# Mus musculus Mtarc2 – Mitochondrial amidoxime reducing component 2 (entries 1 to 238 of 477)

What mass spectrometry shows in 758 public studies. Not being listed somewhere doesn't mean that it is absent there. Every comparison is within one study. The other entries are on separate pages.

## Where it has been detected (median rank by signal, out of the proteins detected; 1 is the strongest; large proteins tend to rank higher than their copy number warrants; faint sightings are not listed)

- small intestine epithelium  no. 120 of 4200 (2 studies, 51 to 180)
- kidney tubules  no. 140 of 6100 (2 studies, 77 to 200)
- hepatocytes  no. 220 of 3900 (5 studies, 83 to 1300)
- gonadal white adipocytes  no. 320 of 7600 (1 study)
- intestinal villus  no. 120 of 1000 (1 study)
- intestine  no. 310 of 6000 (4 studies, 57 to 900)
- visceral adipose tissue  no. 320 of 6300 (2 studies, 270 to 370)
- subcutaneous adipose tissue  no. 320 of 6200 (2 studies, 240 to 400)
- distal colon  no. 320 of 6000 (1 study)
- liver  no. 280 of 4500 (96 studies, middle half 190 to 420)
- kidney  no. 300 of 4800 (28 studies, middle half 230 to 350)
- intestinal crypts  no. 270 of 3800 (2 studies, 220 to 320)
- sperm  no. 300 of 4200 (3 studies, 200 to 790)
- submandibular gland  no. 290 of 3900 (1 study)
- jejunum  no. 320 of 4500 (4 studies, 250 to 440)
- gonadal adipose tissue  no. 400 of 6400 (1 study)
- lacrimal gland  no. 190 of 1500 (1 study)
- proximal colon  no. 410 of 5900 (1 study)
- intestinal epithelial cells  no. 460 of 7300 (1 study)
- glomerulus  no. 360 of 4200 (5 studies, 320 to 1400)
- EpH4 cells  no. 240 of 1800 (1 study)
- gastric epithelial cells  no. 390 of 4400 (1 study)
- pancreas  no. 500 of 7000 (3 studies, 160 to 520)
- small intestine  no. 460 of 6000 (2 studies, 450 to 470)
- adipose tissue  no. 480 of 6500 (1 study)
- J774A.1 cells  no. 470 of 5900 (1 study)
- brain endothelial cells  no. 400 of 4300 (5 studies, 300 to 530)
- Paneth cells (Mus musculus with Salmonella enterica)  no. 420 of 4600 (1 study)
- astrocytes  no. 520 of 6800 (2 studies, 320 to 730)
- intestinal organoids  no. 430 of 4600 (3 studies, 250 to 660)
- Paneth cells  no. 440 of 4600 (1 study)
- subcutaneous white adipose tissue  no. 520 of 6100 (3 studies, 320 to 610)
- colon epithelium (Mus musculus with Citrobacter rodentium)  no. 540 of 6300 (1 study)
- circle of Willis  no. 430 of 4000 (1 study)
- sublingual gland  no. 480 of 3900 (1 study)
- primary hepatocytes  no. 540 of 4900 (2 studies, 450 to 630)
- microglia  no. 600 of 6000 (9 studies, middle half 430 to 1000)
- hepatoma cells  no. 720 of 8600 (1 study)
- kidney (Mus musculus with Mouse kidney parvovirus)  no. 360 of 2100 (1 study)
- ileum  no. 480 of 3600 (2 studies, 280 to 670)
- liver-recruited macrophages  no. 540 of 4600 (1 study)
- prostate  no. 440 of 3100 (2 studies, 430 to 460)
- epididymal white adipose tissue  no. 560 of 4800 (5 studies, 200 to 700)
- intestinal crypt (Paneth cell-enriched)  no. 260 of 1000 (1 study)
- testis  no. 630 of 5500 (8 studies, middle half 590 to 730)
- colon epithelial cells  no. 590 of 4700 (5 studies, 150 to 2100)
- liver endothelial cells  no. 560 of 4100 (1 study)
- stomach  no. 780 of 7700 (3 studies, 710 to 880)
- leukemia stem cells  no. 690 of 6100 (2 studies, 590 to 790)
- intestinal smooth muscle  no. 280 of 960 (1 study)
- cortical GFP-negative cells  no. 580 of 3900 (2 studies, 330 to 820)
- ovary  no. 770 of 6900 (2 studies, 550 to 980)
- alveolar type 2 cells  no. 570 of 3700 (1 study)
- Hepa 1-6 cells  no. 830 of 7800 (1 study)
- cortical thymic epithelial cells  no. 510 of 2900 (1 study)
- T cells  no. 760 of 6100 (3 studies, 460 to 1700)
- spinal cord macrophages  no. 890 of 8400 (1 study)
- MEF cells  no. 710 of 5100 (1 study)
- BMA3.1A7 cells  no. 740 of 5500 (1 study)
- cecum  no. 650 of 4200 (1 study)
- large intestine  no. 860 of 7300 (1 study)
- thoracic aorta  no. 920 of 7900 (1 study)
- activated splenocytes  no. 740 of 5000 (1 study)
- brown adipose tissue  no. 690 of 4300 (11 studies, middle half 600 to 800)
- skeletal muscle fibers  no. 370 of 1200 (2 studies, 330 to 410)
- forebrain  no. 940 of 7600 (1 study)
- tendon  no. 590 of 3000 (2 studies, 560 to 620)
- cornea  no. 400 of 1100 (1 study)
- peritoneal macrophages  no. 990 of 6800 (1 study)
- MH22a cells  no. 1000 of 6300 (1 study)
- colon enterocytes  no. 490 of 1500 (1 study)
- peritoneal mast cells  no. 880 of 4700 (1 study)
- cortical astrocytes  no. 1000 of 6500 (1 study)
- skin fibroblasts  no. 950 of 5400 (1 study)
- AML12 cells  no. 830 of 4100 (3 studies, 740 to 930)
- prefrontal cortex  no. 980 of 5600 (4 studies, 650 to 1100)
- lymph node T cells  no. 1100 of 7000 (1 study)
- cultured microglia  no. 1100 of 7000 (1 study)
- paw skin  no. 1100 of 6900 (2 studies, 980 to 1200)
- hematopoietic progenitor cells  no. 1100 of 6600 (1 study)
- spleen B cells  no. 1000 of 5900 (2 studies, 990 to 1100)
- hematopoietic stem cells  no. 950 of 4900 (2 studies, 780 to 1100)
- lung  no. 990 of 5400 (20 studies, middle half 810 to 1400)
- marginal zone B cells  no. 950 of 4900 (1 study)
- splenic marginal zone B cells  no. 960 of 4900 (1 study)
- pulmonary artery smooth muscle cells  no. 650 of 2200 (1 study)
- extensor digitorum longus muscle  no. 810 of 3400 (2 studies, 800 to 820)
- peritoneal exudate cells  no. 970 of 4700 (1 study)
- CD4+ T cells  no. 1100 of 6100 (9 studies, middle half 1000 to 1800)
- pancreatic islets  no. 1100 of 5900 (5 studies, 850 to 1200)
- glomeruli  no. 1400 of 9700 (1 study)
- striatum  no. 1000 of 5400 (8 studies, middle half 910 to 1800)
- bone marrow-derived dendritic cells (Mus musculus with Murine coronavirus)  no. 720 of 2600 (1 study)
- colon  no. 840 of 3400 (11 studies, middle half 610 to 980)
- lymph node fibroblastic reticular cells  no. 750 of 2800 (1 study)
- soleus muscle  no. 930 of 4200 (7 studies, 290 to 1700)
- dorsal root ganglion  no. 1300 of 7900 (3 studies, 1100 to 1400)
- kidney glomerulus  no. 1400 of 8800 (1 study)
- sciatic nerve  no. 1200 of 6400 (5 studies, 930 to 1500)
- forebrain excitatory neurons  no. 1000 of 4700 (1 study)
- thymus  no. 1300 of 7800 (3 studies, 860 to 1400)
- inhibitory forebrain neurons  no. 920 of 3800 (1 study)
- lung fibroblasts  no. 1300 of 7100 (1 study)
- spleen  no. 1300 of 7000 (10 studies, middle half 1100 to 1400)
- γδT17 cells  no. 1200 of 6100 (1 study)
- heart left ventricle  no. 970 of 4200 (5 studies, 680 to 1200)
- thalamus  no. 1100 of 5200 (2 studies, 990 to 1200)
- B cells  no. 1200 of 6000 (3 studies, 1100 to 2900)
- Th17 cells  no. 1000 of 4600 (2 studies, 790 to 1300)
- diaphragm  no. 1200 of 6100 (1 study)
- bone marrow pro/pre-B cells  no. 990 of 4200 (1 study)
- skin  no. 780 of 2600 (3 studies, 260 to 810)
- RAW264.7 cells  no. 1100 of 5300 (3 studies, 690 to 1600)
- gonadal white adipose tissue  no. 500 of 1000 (1 study)
- MII oocytes  no. 1100 of 5200 (2 studies, 1100 to 1200)
- Y1 cells  no. 900 of 3400 (1 study)
- ear dermis  no. 690 of 2000 (1 study)
- colon (Mus musculus with Citrobacter rodentium)  no. 1100 of 4700 (1 study)
- fetal liver HSPCs  no. 960 of 3800 (1 study)
- right ventricle  no. 1100 of 4900 (3 studies, 1100 to 2200)
- superior mesenteric artery  no. 780 of 2400 (1 study)
- reticulocytes  no. 710 of 2000 (1 study)
- splenic red pulp macrophages  no. 1300 of 6400 (1 study)
- cerebral cortex  no. 1100 of 4800 (14 studies, middle half 1000 to 1400)
- bone marrow  no. 1300 of 6200 (3 studies, 1000 to 1300)
- glomerular endothelial cells  no. 1000 of 4000 (1 study)
- LLC cells  no. 1200 of 5500 (1 study)
- aorta  no. 1000 of 4000 (4 studies, 780 to 1100)
- liver sinusoidal endothelial cells  no. 1300 of 6500 (1 study)
- reprogrammed hepatocytes  no. 1000 of 3800 (1 study)
- pancreatic cancer cells  no. 1400 of 7100 (1 study)
- ileum (Mus musculus with Schistosoma mansoni)  no. 540 of 1100 (1 study)
- naive CD8+ T cells  no. 1200 of 4700 (2 studies, 1000 to 1300)
- C2C12 myotubes  no. 1000 of 3800 (3 studies, 1000 to 2400)
- late 1-cell embryo  no. 1200 of 5200 (2 studies, 1100 to 1400)
- brain  no. 1200 of 5000 (42 studies, middle half 890 to 1500)
- trachea  no. 610 of 1300 (1 study)
- late 2-cell embryo  no. 1300 of 5200 (2 studies, 1100 to 1400)
- neural retina  no. 1400 of 6200 (2 studies, 1100 to 1600)
- back skin dermis  no. 760 of 1900 (1 study)
- pluripotent stem cells  no. 1500 of 7000 (1 study)
- muscle-tendon junction  no. 1000 of 3400 (1 study)
- IMG microglial cells  no. 1500 of 7700 (2 studies, 1100 to 2000)
- left ventricle  no. 1200 of 4700 (6 studies, 1000 to 2600)
- heart  no. 1100 of 4200 (26 studies, middle half 900 to 1500)
- dentate gyrus  no. 1100 of 3800 (2 studies, 980 to 1200)
- flexor digitorum brevis muscle  no. 720 of 1700 (1 study)
- tenocytes  no. 1400 of 6200 (1 study)
- brainstem  no. 1300 of 5000 (2 studies, 1100 to 1400)
- mesangial cells  no. 1100 of 3500 (1 study)
- bone marrow monocytes  no. 1200 of 4100 (1 study)
- calvaria  no. 1200 of 4600 (1 study)
- preCFU-E bone marrow progenitors  no. 1200 of 4400 (1 study)
- skeletal muscle  no. 1100 of 3300 (13 studies, middle half 840 to 1200)
- fibroblasts  no. 1500 of 6400 (2 studies, 910 to 2100)
- muscle stem cells  no. 1400 of 5900 (2 studies, 470 to 2400)
- N9 microglia  no. 1500 of 6300 (1 study)
- hippocampus  no. 1200 of 4300 (41 studies, middle half 860 to 1600)
- gastrocnemius muscle  no. 1100 of 3400 (5 studies, 720 to 1300)
- colon absorptive progenitor cells  no. 770 of 1600 (1 study)
- bEnd.3 cells  no. 1400 of 5300 (2 studies, 1200 to 1600)
- macrophages  no. 1400 of 5500 (2 studies)
- bone marrow-derived dendritic cells  no. 1000 of 2900 (2 studies, 760 to 1300)
- AML cells  no. 1400 of 5600 (1 study)
- ventral tegmental area  no. 1100 of 3200 (1 study)
- 3T3-L1 adipocytes  no. 1100 of 3000 (1 study)
- mIMCD-3 cells  no. 1400 of 5100 (2 studies, 1100 to 1600)
- aortic root  no. 960 of 2400 (1 study)
- corpus callosum  no. 1400 of 5100 (2 studies, 1300 to 1500)
- lineage-negative bone marrow cells  no. 1300 of 4000 (1 study)
- cortex  no. 1200 of 3400 (4 studies, 860 to 1800)
- mixed forebrain culture  no. 1200 of 3300 (1 study)
- cardiac outflow tract  no. 1600 of 6200 (1 study)
- hippocampal neurons  no. 1700 of 7300 (2 studies, 1400 to 2000)
- RIL-175 cells  no. 880 of 1900 (1 study)
- Th2 cells  no. 1700 of 7200 (2 studies, 600 to 2800)
- osteoclasts  no. 1200 of 3400 (1 study)
- nucleus accumbens  no. 890 of 1900 (3 studies, 700 to 1400)
- hypothalamus  no. 1500 of 5000 (8 studies, middle half 1200 to 2400)
- caudate putamen  no. 800 of 1500 (1 study)
- pancreatic cancer organoids  no. 1500 of 5100 (1 study)
- primary neurons  no. 2000 of 9200 (1 study)
- nucleus pulposus  no. 1400 of 4300 (1 study)
- retina  no. 1400 of 4400 (13 studies, middle half 1200 to 1900)
- preosteoclasts  no. 1600 of 5600 (1 study)
- left atrium  no. 1600 of 5300 (2 studies, 1200 to 1900)
- preMegE bone marrow progenitors  no. 1400 of 4200 (1 study)
- muscle  no. 1300 of 3500 (1 study)
- ML-1 cells  no. 1800 of 7000 (1 study)
- naive CD4+ T cells  no. 1300 of 3800 (3 studies, 1300 to 2700)
- medial forebrain bundle  no. 840 of 1500 (1 study)
- GT1-7 cells  no. 1300 of 3700 (1 study)
- cardiomyocytes  no. 1400 of 3900 (2 studies, 770 to 2000)
- ventral mesencephalon  no. 840 of 1500 (1 study)
- activated CD4+ T cells  no. 1500 of 4600 (2 studies)
- bone marrow-derived macrophages  no. 1600 of 5600 (10 studies, middle half 1500 to 1800)
- blood progenitor cells  no. 2000 of 8300 (1 study)
- pancreatic epithelial cells  no. 1600 of 5400 (1 study)
- CD8+ T cells  no. 1800 of 6700 (12 studies, middle half 970 to 2300)
- olfactory bulb  no. 1300 of 3600 (3 studies, 1300 to 3200)
- cerebellum  no. 1300 of 3600 (11 studies, middle half 970 to 1600)
- embryonic fibroblasts  no. 1800 of 6400 (23 studies, middle half 1500 to 2300)
- KP-1 cells  no. 1300 of 3600 (1 study)
- KPK cells  no. 1400 of 3700 (1 study)
- right atrium  no. 1700 of 5500 (2 studies, 1000 to 2300)
- splenic CD4+ T cells  no. 930 of 1700 (1 study)
- tibialis anterior muscle  no. 1100 of 2500 (2 studies, 1000 to 1300)
- neural stem cells  no. 1800 of 6500 (2 studies, 820 to 2900)
- cerebral microvessels  no. 1100 of 2300 (1 study)
- urine  no. 1000 of 2000 (1 study)
- C2C12 cells  no. 1800 of 6100 (2 studies, 1300 to 2300)
- forepaw  no. 1400 of 3500 (1 study)
- induced regulatory T cells  no. 1400 of 3800 (1 study)
- type II pneumocytes  no. 940 of 1600 (1 study)
- forearm bone  no. 1900 of 6400 (1 study)
- hippocampal slice culture  no. 980 of 1800 (1 study)
- colon crypt stem cells  no. 940 of 1600 (1 study)
- cardiac endothelial cells  no. 1100 of 2100 (1 study)
- back skin  no. 1400 of 3600 (1 study)
- quadriceps muscle  no. 1300 of 3100 (3 studies, 1300 to 1400)
- spinal cord stem cell cultures  no. 1700 of 4900 (1 study)
- pelvis  no. 1900 of 6100 (1 study)
- B16 cells  no. 1800 of 5600 (1 study)
- lung tumor  no. 1700 of 5000 (2 studies, 1100 to 2400)
- immortalized bone marrow-derived macrophages  no. 1400 of 3500 (3 studies, 680 to 2400)
- femur  no. 1900 of 6200 (1 study)
- blastocyst  no. 1600 of 4400 (3 studies, 1600 to 2800)
- lung adenocarcinoma cells  no. 1800 of 5500 (1 study)
- T-cell blasts  no. 1600 of 4100 (1 study)
- cortical neurons  no. 1900 of 5800 (6 studies, 1400 to 3100)
- triceps brachii muscle  no. 1100 of 2000 (1 study)
- pericytes  no. 1800 of 5000 (1 study)
- embryonic cerebral cortex  no. 2000 of 6200 (2 studies, 1500 to 2500)
- LM3 cells  no. 1900 of 5800 (1 study)
- activated B cells  no. 2300 of 7800 (2 studies, 2200 to 2300)
- dorsal root ganglion macrophages  no. 1100 of 1900 (1 study)
- MutuDC cells  no. 2100 of 6400 (1 study)
- NIH-3T3 cells  no. 1900 of 5300 (6 studies, 1200 to 3900)